Vimentin (vim) in Danio rerio

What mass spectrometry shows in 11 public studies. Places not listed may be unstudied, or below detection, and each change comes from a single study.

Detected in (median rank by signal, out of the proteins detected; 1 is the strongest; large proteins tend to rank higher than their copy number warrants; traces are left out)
eye	no. 94 of 1700 (2 studies, 92 to 97)
medulla oblongata	no. 110 of 580 (1 study)
telencephalon	no. 130 of 700 (1 study)
larva	no. 440 of 3700 (2 studies, 270 to 610)
tectum and habenula	no. 200 of 720 (1 study)
embryo	no. 540 of 1500 (1 study)
larval trunk	no. 1200 of 5700 (1 study)
atrium	no. 1200 of 5300 (1 study)
ventricle	no. 2100 of 5000 (1 study)
sperm	no. 2500 of 4700 (1 study)

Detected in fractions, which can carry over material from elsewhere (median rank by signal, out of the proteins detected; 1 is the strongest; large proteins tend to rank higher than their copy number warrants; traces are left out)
lens, nucleus	no. 39 of 1500 (1 study)
lens, cortex	no. 47 of 1600 (1 study)
brain, myelin	no. 59 of 480 (1 study)
retina photoreceptors, outer segments	no. 210 of 1000 (1 study)

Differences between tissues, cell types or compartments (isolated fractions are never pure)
lens of adult wild-type AB zebrafish | lens nucleus vs lens cortex | 3.1x higher (n=3)